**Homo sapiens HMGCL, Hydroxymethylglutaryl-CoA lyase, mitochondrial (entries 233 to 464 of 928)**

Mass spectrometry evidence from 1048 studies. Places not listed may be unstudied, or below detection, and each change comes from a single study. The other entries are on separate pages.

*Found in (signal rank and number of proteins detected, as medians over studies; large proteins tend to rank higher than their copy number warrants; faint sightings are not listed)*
iPSC-derived astrocytes (Homo sapiens with JC polyomavirus): no. 2000 of 7600 (1 study)
iPSC-derived midbrain dopaminergic neurons: no. 1900 of 6800 (2 studies, 1700 to 2200)
BT12 cells: no. 1100 of 2400 (1 study)
SKOV3-IP1 cells: no. 1900 of 6300 (1 study)
medulla oblongata: no. 1300 of 2900 (1 study)
kidney organoids: no. 1500 of 3800 (2 studies, 1100 to 1800)
limbal epithelial stem cells: no. 1500 of 4100 (1 study)
prefrontal cortex: no. 2200 of 8500 (1 study)
induced regulatory T cells: no. 1400 of 3500 (1 study)
lung: no. 1500 of 4000 (8 studies, middle half 1300 to 1600)
coronary artery endothelial cells: no. 1500 of 3900 (4 studies, 590 to 1800)
lymph node: no. 1100 of 2000 (1 study)
lung tumor: no. 1800 of 5700 (4 studies, 860 to 2600)
JHOC-5 cells: no. 2000 of 6900 (2 studies, 1300 to 2700)
Tig120 fibroblasts: no. 1400 of 3500 (1 study)
BT-549 cells: no. 1800 of 5900 (4 studies, 1000 to 2100)
lymphoma cell lines: no. 2300 of 9100 (1 study)
D283 Med cells: no. 2400 of 9600 (1 study)
blood: no. 1400 of 3400 (1 study)
iPSC-derived cardioids: no. 1600 of 4600 (1 study)
memory T cells: no. 1800 of 5500 (1 study)
iPSC-derived neural cells: no. 2200 of 8300 (1 study)
HaCaT cells (Homo sapiens with Human alphaherpesvirus 1): no. 1900 of 5800 (1 study)
endothelial colony forming cells: no. 2200 of 8300 (1 study)
IGROV1 cells: no. 1800 of 5200 (1 study)
VM-Cub-1 cells: no. 1200 of 2400 (1 study)
SCC-25 cells: no. 1400 of 3300 (1 study)
QH cells: no. 1500 of 3500 (1 study)
293T cells (Homo sapiens with Severe acute respiratory syndrome coronavirus 2): no. 2200 of 7600 (1 study)
pancreatic cancer cell lines: no. 1500 of 3500 (1 study)
MOLM-13 cells: no. 2200 of 7600 (2 studies, 1800 to 2500)
neutrophils: no. 1300 of 2900 (3 studies, 750 to 3100)
exocrine pancreas: no. 1900 of 5800 (2 studies, 1200 to 2600)
skeletal muscle: no. 1300 of 2700 (9 studies, middle half 1200 to 1400)
Calu-3 cells (Homo sapiens with Severe acute respiratory syndrome coronavirus 2): no. 2100 of 7400 (4 studies, 1700 to 2200)
pancreatic ductal adenocarcinoma xenograft (Homo sapiens with Mus musculus): no. 1300 of 2800 (1 study)
OE19 cells: no. 1400 of 3200 (1 study)
melanoma: no. 2100 of 7300 (3 studies, 1700 to 3400)
placenta: no. 1100 of 2100 (2 studies, 780 to 1500)
T24 cells: no. 2200 of 7700 (2 studies, 2000 to 2400)
cardiac endothelial cells: no. 2300 of 8400 (1 study)
subcutaneous adipose tissue: no. 1400 of 3100 (4 studies, 820 to 2000)
OPM-2 cells: no. 2300 of 8100 (1 study)
H1299 cells: no. 2200 of 7300 (3 studies, 1900 to 4000)
skin mast cells: no. 1400 of 2900 (1 study)
MDA-MB-415 cells: no. 1600 of 4000 (1 study)
KM12 cells: no. 1900 of 5500 (2 studies, 1000 to 2800)
ARPE-19 cells: no. 2100 of 6600 (2 studies, 1700 to 2400)
breast tumor: no. 1700 of 4600 (5 studies, 890 to 3300)
T47D cells: no. 1700 of 4300 (6 studies, 910 to 3300)
hematopoietic stem cells: no. 1500 of 3500 (1 study)
pancreatic tumor epithelium: no. 1400 of 3200 (1 study)
telencephalic organoids: no. 2000 of 5900 (1 study)
frontal cortex: no. 1700 of 4100 (3 studies, 1500 to 2500)
left ventricle myocardium: no. 1300 of 2700 (2 studies, 930 to 1800)
T-ALL cells: no. 2200 of 7500 (1 study)
HK-2 cells: no. 1700 of 4600 (2 studies, 1600 to 1900)
prostate cancer cells: no. 2400 of 8400 (2 studies, 2100 to 2600)
ABC-1 cells: no. 1500 of 3300 (1 study)
HCA2 fibroblasts: no. 1200 of 2000 (1 study)
aortic endothelial cells: no. 2000 of 6100 (2 studies, 1200 to 2900)
SK-N-SH cells: no. 1500 of 3300 (1 study)
articular chondrocytes: no. 2200 of 7200 (1 study)
HMy2.C1R cells: no. 2300 of 7700 (1 study)
VCaP cells: no. 2100 of 6300 (2 studies)
293T cells: no. 2300 of 7600 (1 study)
glioblastoma stem cells: no. 1400 of 2900 (2 studies, 1100 to 1800)
lentoid bodies: no. 2500 of 8700 (1 study)
LGG275 astrocytoma cells: no. 1900 of 5300 (1 study)
AsPC-1 cells: no. 1900 of 5300 (2 studies, 1800 to 2000)
honeycomb cyst airway: no. 1600 of 3500 (1 study)
fibroblasts (Homo sapiens with human cytomegalovirus): no. 2200 of 6600 (1 study)
A549-hACE2 cells: no. 2200 of 6700 (1 study)
LS174T cells: no. 2100 of 6000 (1 study)
urinary bladder: no. 1800 of 4600 (1 study)
MCF10A cells: no. 2200 of 6800 (6 studies, 1200 to 5100)
LNCaP AI cells: no. 2200 of 6700 (1 study)
LNCaP cells: no. 1900 of 5000 (8 studies, middle half 1600 to 2400)
CD34+ bone marrow cells: no. 1700 of 4100 (1 study)
MCF-7 cells: no. 2200 of 6400 (19 studies, middle half 1400 to 2800)
DKFZ-BT40 cells: no. 2000 of 5600 (1 study)
EBC-1 cells: no. 2300 of 7100 (1 study)
A431 cells: no. 2400 of 7900 (3 studies, 1200 to 3300)
olfactory neuroepithelial cells: no. 1500 of 2900 (1 study)
BT-474 cells: no. 2100 of 5800 (4 studies, 1800 to 3600)
hepatic progenitor cells: no. 1600 of 3400 (1 study)
white matter: no. 2300 of 6900 (1 study)
PC-3 cells: no. 2200 of 6600 (8 studies, middle half 1900 to 2700)
A549-ACE2 cells (Homo sapiens with Severe acute respiratory syndrome coronavirus 2): no. 2000 of 5500 (2 studies, 1900 to 2200)
iPSC-derived midbrain progenitor cells: no. 2200 of 6700 (1 study)
HFF-1 cells: no. 1900 of 4700 (4 studies, 1600 to 2500)
HPAC cells: no. 1800 of 4100 (2 studies, 1400 to 2200)
NCI-H292 cells: no. 1200 of 2000 (1 study)
Hep3B2.1-7 cells: no. 2200 of 6600 (1 study)
HFFF-TERT fibroblasts (Homo sapiens with Human betaherpesvirus 5): no. 2300 of 7000 (2 studies, 2100 to 2500)
A549-ACE2 cells: no. 2000 of 5300 (2 studies, 1900 to 2100)
skin: no. 1700 of 3700 (5 studies, 1300 to 2900)
bladder cancer cell lines: no. 1900 of 4900 (1 study)
MM.1S cells: no. 2200 of 6400 (6 studies, 1700 to 2800)
skin fibroblasts: no. 1800 of 4100 (9 studies, middle half 1500 to 2300)
macrophages: no. 1700 of 3600 (2 studies, 1300 to 2100)
Huh-7 Lunet cells: no. 1500 of 2700 (1 study)
HUVEC: no. 2300 of 6500 (5 studies, 1400 to 2700)
adipose tissue mast cells: no. 1500 of 3000 (1 study)
cardiac microtissue: no. 1600 of 3300 (1 study)
MV4-11 cells: no. 2200 of 6300 (6 studies, 1400 to 3200)
urothelial cells: no. 2400 of 7500 (1 study)
parietal cortex: no. 1700 of 3700 (1 study)
A549-hACE2 cells (Homo sapiens with Severe acute respiratory syndrome coronavirus 2): no. 2300 of 6700 (1 study)
SK-N-SH cells (Homo sapiens with West Nile virus): no. 1600 of 3200 (1 study)
umbilical vein endothelial cells: no. 2200 of 5900 (3 studies, 1300 to 2200)
MRC-5 cells: no. 2200 of 5900 (1 study)
mesenchymal stem cells: no. 2000 of 4800 (4 studies, 810 to 2900)
myotubes: no. 1700 of 3700 (2 studies, 1700 to 1800)
glioma stem cells: no. 2400 of 7000 (3 studies, 2200 to 3900)
SEM cells: no. 2600 of 8100 (1 study)
OVSAHO cells: no. 2000 of 5000 (1 study)
aortic valve: no. 1800 of 3800 (1 study)
carotid artery: no. 1300 of 2200 (1 study)
activated CD4+ T cells: no. 1700 of 3400 (1 study)
monocytes (Homo sapiens with Zika virus): no. 1500 of 2800 (1 study)
MEL202 R625G-DEG cells: no. 2600 of 7900 (1 study)
aortic smooth muscle cells: no. 2100 of 5300 (1 study)
colon submucosa/wall: no. 1600 of 3000 (1 study)
carotid atherosclerotic plaque: no. 1900 of 4400 (1 study)
A549-ACE2 cells (Homo sapiens with Severe acute respiratory syndrome-related coronavirus): no. 2000 of 4800 (1 study)
NIH:OVCAR-3 cells: no. 2000 of 4900 (1 study)
differentiated neural progenitor cells: no. 2200 of 5900 (1 study)
RKO cells: no. 2400 of 7000 (5 studies, 1300 to 4400)
SF188 cells: no. 1500 of 2800 (1 study)
urothelial cells (Homo sapiens with BK polyomavirus): no. 2500 of 7500 (1 study)
skeletal muscle fibers: no. 1300 of 2100 (2 studies, 1200 to 1500)
SK-N-SH cells (Homo sapiens with Japanese encephalitis virus): no. 1700 of 3200 (1 study)
small airway: no. 1500 of 2600 (1 study)
cytotrophoblast progenitor cells: no. 1600 of 2900 (1 study)
keratinocytes: no. 1900 of 4000 (5 studies, 1000 to 2800)
TT cells: no. 2700 of 8100 (1 study)
dental pulp stem cells: no. 2000 of 4400 (1 study)
liver endothelial cells: no. 2700 of 8400 (1 study)
MRC-5 cells (Homo sapiens with Simian adenovirus Y25 with Severe acute respiratory syndrome coronavirus 2): no. 2300 of 5900 (1 study)
OVCAR-3 cells: no. 2800 of 8700 (2 studies, 2700 to 2900)
right atrial appendage: no. 1900 of 3900 (1 study)
colorectal cancer organoids: no. 2300 of 6200 (3 studies, 410 to 3400)
pancreatic β-like cell spheroids: no. 1400 of 2400 (1 study)
monocytes: no. 1600 of 2800 (3 studies, 1200 to 2600)
epidermis of skin equivalent: no. 1800 of 3700 (1 study)
testis: no. 2300 of 5700 (1 study)
RCC4 cells: no. 2400 of 6300 (1 study)
OCI cells: no. 1600 of 2900 (1 study)
LS1034 cells: no. 2700 of 7900 (1 study)
Panc 10.05 cells: no. 2200 of 5500 (1 study)
meningioma: no. 1400 of 2100 (1 study)
Hs 766T cells: no. 1600 of 2700 (1 study)
KG-1 cells: no. 2400 of 6000 (1 study)
cerebellum: no. 1800 of 3400 (2 studies, 1600 to 1900)
SW620 cells: no. 2500 of 6800 (3 studies, 1600 to 3200)
AC16 cells (Homo sapiens with Severe acute respiratory syndrome coronavirus 2): no. 2000 of 4400 (1 study)
DLD-1 cells: no. 2500 of 6600 (5 studies, 1400 to 3200)
blood outgrowth endothelial cells: no. 2800 of 8300 (1 study)
CaOV3 cells: no. 2200 of 5000 (1 study)
1321N1 cells: no. 3200 of 11000 (1 study)
placental villi (Homo sapiens with Zika virus): no. 1700 of 3200 (1 study)
cardiac organoids: no. 2200 of 5200 (2 studies, 1800 to 2600)
dermal microvascular endothelial cells: no. 2500 of 6700 (2 studies, 2400 to 2600)
HFFF-TERT fibroblasts: no. 2600 of 6900 (2 studies, 1800 to 3300)
mitral valve: no. 1700 of 3000 (1 study)
patient-derived glioblastoma cells: no. 2000 of 4100 (1 study)
HepG2 cells: no. 2400 of 6000 (20 studies, middle half 1800 to 2700)
naive T cells: no. 2300 of 5400 (1 study)
HCT116 cells: no. 2400 of 6100 (22 studies, middle half 2000 to 3200)
MCF7 and T47D cells: no. 2700 of 7400 (1 study)
coronary artery smooth muscle cells: no. 1900 of 3600 (2 studies, 1800 to 1900)
BT40 cells: no. 2100 of 4600 (1 study)
UMRC-2 cells: no. 1500 of 2400 (1 study)
Huh7 cells: no. 2700 of 7400 (9 studies, middle half 1700 to 2900)
HFFF2 cells (Homo sapiens with Human betaherpesvirus 5): no. 2600 of 6800 (1 study)
bronchial epithelial cells: no. 2100 of 4600 (2 studies, 1300 to 3000)
RPTEC/TERT1 cells: no. 1600 of 2700 (1 study)
SK-N-BE(2) cells: no. 2600 of 6600 (2 studies, 1700 to 3400)
podocytes: no. 1600 of 2400 (1 study)
neuroepithelial stem cells: no. 1800 of 3200 (1 study)
PANC-1 and stellate cell co-culture: no. 1500 of 2200 (1 study)
A2780 cells: no. 2500 of 6100 (4 studies, 1200 to 4400)
placental villi: no. 1800 of 3200 (1 study)
myocardium: no. 1700 of 2800 (1 study)
dorsolateral prefrontal cortex: no. 1700 of 2800 (1 study)
pancreatic stellate cells: no. 2100 of 4200 (1 study)
HEL cells: no. 2400 of 5500 (1 study)
HFFF-TERT fibroblasts (Homo sapiens with Vaccinia virus): no. 2700 of 6900 (2 studies, 2000 to 3300)
Caco-2 cells (Homo sapiens with Severe acute respiratory syndrome coronavirus 2): no. 2300 of 5100 (4 studies, 1700 to 3400)
anus: no. 1600 of 2600 (1 study)
AC16 cells: no. 2600 of 6500 (2 studies, 2000 to 3200)
U1 cells (Homo sapiens with Human immunodeficiency virus 1): no. 2600 of 6400 (1 study)
NB4 cells: no. 2000 of 3800 (1 study)
epithelium overlying fibroblastic foci: no. 1600 of 2500 (1 study)
RD cells: no. 2900 of 7700 (2 studies, 2300 to 3400)
A-498 cells: no. 2800 of 7400 (1 study)
lung endothelial cells: no. 3000 of 8500 (1 study)
bone marrow plasma cells: no. 2000 of 3900 (1 study)
BJ-5ta cells: no. 2600 of 6400 (1 study)
UM-UC-3 cells: no. 1800 of 3100 (1 study)
occipital cortex: no. 2000 of 3800 (1 study)
peripheral blood mononuclear cells: no. 2600 of 6100 (4 studies, 500 to 4500)
HFFF2 cells: no. 2700 of 6700 (1 study)
NUGC-4 cells: no. 1600 of 2300 (1 study)
AMO-1 cells: no. 2400 of 5300 (1 study)
T2 cells: no. 2300 of 4700 (1 study)
diffuse intrinsic pontine glioma cells: no. 1900 of 3300 (1 study)
head and neck squamous cell carcinoma tumor: no. 3200 of 9200 (1 study)
cerebral organoids: no. 2700 of 6500 (6 studies, 2000 to 3700)
NALM-6 cells: no. 3000 of 8100 (1 study)
paraganglioma: no. 2000 of 3500 (1 study)
H460 cells: no. 2700 of 6500 (1 study)
GP2d cells: no. 2600 of 6200 (1 study)
KMS-34 cells: no. 2300 of 4700 (1 study)
KGN cells: no. 2100 of 4100 (3 studies, 1500 to 2400)
Kasumi-1 cells: no. 2200 of 4500 (3 studies, 1500 to 3000)
THP-1 cells: no. 2600 of 5900 (12 studies, middle half 2100 to 3000)
SNU-423 cells: no. 2700 of 6600 (1 study)
MD55A3 cells: no. 2900 of 7700 (1 study)
2102Ep cells: no. 1900 of 3200 (1 study)
brain microvascular endothelial cells: no. 2400 of 4900 (5 studies, 1700 to 2700)
RPMI-8226 cells: no. 2700 of 6200 (2 studies, 2400 to 2900)
RPE1 cells: no. 2400 of 5100 (2 studies, 2200 to 2600)
U251 cells: no. 2500 of 5400 (3 studies, 2000 to 3600)
iPSC-derived cardiomyocytes: no. 2700 of 6200 (5 studies, 2200 to 3300)
ML-2 cells: no. 2600 of 5800 (1 study)
sonicate fluid: no. 1800 of 2700 (1 study)
SH-SY5Y cells: no. 3000 of 7500 (11 studies, middle half 2200 to 3600)
GSC456 glioblastoma stem cells: no. 2800 of 7000 (1 study)
RERF-LC-KJ cells: no. 1900 of 3300 (1 study)
THP-1 cells (Homo sapiens with Semliki Forest virus): no. 2400 of 4900 (1 study)